## Proteome of NIH3T3 cells transformed by Erk1 R84H: day 3 versus day 1 after plating

NIH3T3 mouse fibroblasts transformed by the intrinsically active human Erk1 mutant R84H were thawed from frozen stocks, plated, and harvested after one or three days. Active Erk1 R84H is largely shut off by feedback in these cells, except for a short window after thawing.

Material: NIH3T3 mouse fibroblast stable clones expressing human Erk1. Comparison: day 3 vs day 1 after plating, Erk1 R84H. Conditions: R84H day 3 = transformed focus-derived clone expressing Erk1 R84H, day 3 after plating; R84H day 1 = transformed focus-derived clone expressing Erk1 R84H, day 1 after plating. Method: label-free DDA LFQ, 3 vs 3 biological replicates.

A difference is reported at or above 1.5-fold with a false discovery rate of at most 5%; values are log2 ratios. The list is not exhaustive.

Of 4814 proteins tested, 19 were higher and 50 lower in “R84H day 3” than in “R84H day 1”.

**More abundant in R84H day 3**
gene	accession	protein name	log2 fold change	replicates agreeing
Pdcd4	Q61823	Programmed cell death protein 4	+3.4	3/3
Cryab	P23927	Alpha-crystallin B chain	+2.6	3/3
Ibtk	Q6ZPR6	Inhibitor of Bruton tyrosine kinase	+1.7	3/3
Nucks1	Q80XU3	Nuclear ubiquitous casein and cyclin-dependent kinase substrate 1	+1.5	3/3
Mxra8	Q9DBV4	Matrix remodeling-associated protein 8	+1.4	3/3
Sec14l1	A8Y5H7	SEC14-like protein 1	+1.3	3/3
Itga3	Q62470	Integrin alpha-3	+1.1	3/3
Lbh	Q9CX60	Protein LBH	+1.1	3/3
Gpt2	Q8BGT5	Alanine aminotransferase 2	+1.0	3/3
Fads2	Q9Z0R9	Acyl-CoA 6-desaturase	+0.9	3/3
Dap	Q91XC8	Death-associated protein 1	+0.9	3/3
Fmnl2	A2APV2	Formin-like protein 2	+0.9	3/3
Ndrg1	Q62433	Protein NDRG1	+0.9	3/3
Cd248	Q91V98	Endosialin	+0.8	3/3
Fads1	Q920L1	Acyl-CoA (8-3)-desaturase	+0.8	3/3
Rcor1	Q8CFE3	REST corepressor 1	+0.8	3/3
Psat1	Q99K85	Phosphoserine aminotransferase	+0.7	3/3
Ank2	Q8C8R3	Ankyrin-2	+0.7	3/3
Mmut	P16332	Methylmalonyl-CoA mutase, mitochondrial	+0.7	3/3

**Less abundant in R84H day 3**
symbol	protein id	description	log2 fold change	replicates agreeing
Col12a1	Q60847	Collagen alpha-1(XII) chain	-4.0	3/3
Acta2/Actg2	P62737	Actin, aortic smooth muscle	-3.3	2/2
C1qtnf3	Q9ES30	Complement C1q tumor necrosis factor-related protein 3	-3.1	2/2
Smurf1/Smurf2	Q9CUN6	E3 ubiquitin-protein ligase SMURF1	-2.6	3/3
Tagln	P37804	Transgelin	-2.5	3/3
Gtse1	Q8R080	G2 and S phase-expressed protein 1	-2.5	3/3
Vil1	Q62468	Villin-1	-2.2	3/3
Plin2	P43883	Perilipin-2	-1.9	3/3
Cdc20	Q9JJ66	Cell division cycle protein 20 homolog	-1.8	3/3
Rhox5	P52651	Homeobox protein Rhox5	-1.7	2/2
Map3k21	Q8VDG6	Mitogen-activated protein kinase kinase kinase 21	-1.6	2/2
Nusap1	Q9ERH4	Nucleolar and spindle-associated protein 1	-1.5	3/3
Incenp	Q9WU62	Inner centromere protein	-1.5	3/3
Ube2s	Q921J4	Ubiquitin-conjugating enzyme E2 S	-1.5	3/3
Ckap2	Q3V1H1	Cytoskeleton-associated protein 2	-1.4	3/3
Timp1	P12032	Metalloproteinase inhibitor 1	-1.4	3/3
Fosl1	P48755	Fos-related antigen 1	-1.4	3/3
Aldh3a1	P47739	Aldehyde dehydrogenase, dimeric NADP-preferring	-1.4	3/3
Ppfia2	Q8BSS9	Liprin-alpha-2	-1.3	2/2
Mustn1	Q99JI1	Musculoskeletal embryonic nuclear protein 1	-1.3	3/3
Tpx2	A2APB8	Targeting protein for Xklp2	-1.3	3/3
Aurkb	O70126	Aurora kinase B	-1.3	3/3
Ube2c	Q9D1C1	Ubiquitin-conjugating enzyme E2 C	-1.3	3/3
Sdc2	P43407	Syndecan-2	-1.3	3/3
Ccna2	P51943	Cyclin-A2	-1.3	3/3
Rrn3	B2RS91	RNA polymerase I-specific transcription initiation factor RRN3	-1.2	3/3
Rrm2	P11157	Ribonucleoside-diphosphate reductase subunit M2	-1.2	3/3
Hmmr	Q00547	Hyaluronan mediated motility receptor	-1.2	3/3
Eif1ad	Q3THJ3	Probable RNA-binding protein EIF1AD	-1.1	3/3
Kif20a	P97329	Kinesin-like protein KIF20A	-1.1	3/3
Ankrd28	Q505D1	Serine/threonine-protein phosphatase 6 regulatory ankyrin repeat subunit A	-1.1	3/3
Phlda3	Q9WV95	Pleckstrin homology-like domain family A member 3	-1.1	3/3
Tspan14	Q8QZY6	Tetraspanin-14	-1.0	3/3
Trir	Q9D735	Telomerase RNA component interacting RNase	-0.9	3/3
Anln	Q8K298	Anillin	-0.9	3/3
Tpm2	P58774	Tropomyosin beta chain	-0.8	3/3
Mkln1	O89050	Muskelin	-0.8	3/3
Cnn2	Q08093	Calponin-2	-0.8	3/3
Top2a	Q01320	DNA topoisomerase 2-alpha	-0.8	3/3
Uck2	Q99PM9	Uridine-cytidine kinase 2	-0.8	3/3
Reep5	Q60870	Receptor expression-enhancing protein 5	-0.8	3/3
Ccdc86	Q9JJ89	Coiled-coil domain-containing protein 86	-0.8	3/3
Ncam1	P13595	Neural cell adhesion molecule 1	-0.7	3/3
Epha2	Q03145	Ephrin type-A receptor 2	-0.7	3/3
Ifi204	P0DOV2	Interferon-activable protein 204	-0.7	3/3
Ociad1	Q9CRD0	OCIA domain-containing protein 1	-0.7	3/3
Itgb1	P09055	Integrin beta-1	-0.7	3/3
Atl2	Q6PA06	Atlastin-2	-0.7	3/3
Dnajc25	A2ALW5	DnaJ homolog subfamily C member 25	-0.6	3/3
Itgb6	Q9Z0T9	Integrin beta-6	-0.6	3/3

Pdcd4 and alpha-crystallin B rise by day 3. Collagen XII, smooth-muscle actin, transgelin and C1qtnf3 fall, as do mitotic proteins such as Cdc20, Aurora B, Tpx2 and cyclin A2. Fosl1, an AP-1 factor induced by Erk signalling, is also lower at day 3.